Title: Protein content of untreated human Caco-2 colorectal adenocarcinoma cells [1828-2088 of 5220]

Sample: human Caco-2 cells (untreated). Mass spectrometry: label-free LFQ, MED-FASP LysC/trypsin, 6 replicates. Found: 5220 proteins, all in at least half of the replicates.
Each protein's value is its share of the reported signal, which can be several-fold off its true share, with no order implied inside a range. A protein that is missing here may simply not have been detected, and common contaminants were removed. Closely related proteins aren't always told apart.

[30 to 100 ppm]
- A1CF
- ABHD11
- ABHD12
- ABRAXAS2
- ACAD8
- ACOT7
- ACTL6A
- AGPAT3
- AHCTF1
- AHSA1
- AKAP9
- AMACR
- ANKHD1
- AP3M1
- AQR
- ARF6
- ARFGEF1
- ARHGAP27
- ARL15
- ARL8B
- ARMCX3
- ATP5MJ
- ATPAF1
- BCKDHB
- BIRC6
- BPHL
- BRD4
- BRI3BP
- BZW2
- C2CD5
- C2orf72
- CAPZA2
- CBR4
- CCDC47
- CD9
- CEACAM1
- CHDH
- CIAO1
- CLCN7
- CLIP1
- CMYA5
- CNBP
- COBLL1
- COG5
- COX20
- CRB3
- CSNK2A1
- CSTF2T
- CSTF3
- CTNNBL1
- CTPS1
- CUL4B
- CUTC
- DDI2
- DDR1
- DDX42
- DGLUCY
- DHRS3
- DHRS7
- DNAJA1
- DNAJA2
- DNAJA3
- DNAJB2
- DNAJC13
- DNAJC8
- DOCK1
- DPM1
- DYNC1LI1
- EEFSEC
- EIF2B2
- EIF3I
- ELMOD2
- EPS15
- ERAP2
- ERBB3
- ETFDH
- EXOC4
- FAM120A
- FAM151A
- FBLL1
- FGD4
- FKBP11
- FLOT1
- GALNT3
- GBP2
- GCA
- GFUS
- GLTPD2
- GMPPA
- GMPPB
- GOLGA4
- GPS1
- GSPT1
- GSTZ1
- GTF3C1
- GTF3C4
- GTPBP6
- HBS1L
- HEBP2
- HEXIM1
- HGS
- HMBS
- HSD17B8
- HSPG2
- HTATIP2
- IDE
- IRF2BP2
- IRF3
- ISCU
- ITCH
- ITSN1
- KPNA2
- KPNA3
- L2HGDH
- LAMC1
- LARP4B
- LIMS1
- LRRC57
- M6PR
- MAN2C1
- MAP2K6
- MAPK3
- MCM3
- MCM7
- MEMO1
- MIPEP
- MLYCD
- MPZL2
- MRPL11
- MTAP
- MTG2
- MTOR
- MTX1
- MTX2
- MYDGF
- NAAA
- NAE1
- NAGK
- NDUFAF3
- NDUFB4
- NDUFS4
- NDUFS8
- NECTIN2
- NFATC2
- NIBAN2
- NOLC1
- NUMB
- NUP188
- NUP210
- NXN
- OCRL
- OGDHL
- ORMDL2
- OSBP
- OSGEP
- OVCA2
- OXA1L
- PABPC4
- PACSIN3
- PAIP1
- PALM
- PALM2AKAP2
- PALM3
- PALS2
- PCIF1
- PDF
- PFDN2
- PFDN5
- PGAM5
- PGPEP1
- PHKB
- PI4K2A
- PLBD2
- PLCG1
- PLXNA1
- POP1
- PPOX
- PPP1CC
- PRKAR1A
- PRMT1
- PRXL2B
- PSMG2
- PTGR2
- RAB25
- RAB4A
- RABGAP1
- RAD21
- RAE1
- RALGAPB
- RBM27
- RBM8A
- RCN1
- RDH11
- RHPN2
- RPS6KA1
- RRP1B
- RSF1
- RTF1
- RTKN
- RTN3
- S100G
- SCAF11
- SDC4
- SEC23B
- SF3A2
- SF3B6
- SHROOM1
- SIGMAR1
- SIN3A
- SIRT3
- SKIC3
- SLC12A7
- SLC19A3
- SLC36A1
- SLTM
- SMIM24
- SMPD3
- SMPD4
- SNRPC
- SNRPD1
- SNX9
- SPINT2
- SRP72
- SRRM1
- STT3B
- SUPT6H
- TAPBP
- TCAF1
- THOC6
- TIMM13
- TMED1
- TMED3
- TMEM214
- TMEM45B
- TNKS1BP1
- TOP2A
- TPRN
- TSC22D2
- TSG101
- TSPAN8
- TXNRD1
- UBA3
- UBAP2L
- UBE2O
- UGT2A3
- USP10
- VASP
- VPS13C
- VPS25
- VPS51
- WBP11
- WDR11
- WDR77
- XPO5
- ZC3H11A
- ZC3H18
- ZC3HAV1
- ZFR
- ZNF638
- ZYX
- ZZEF1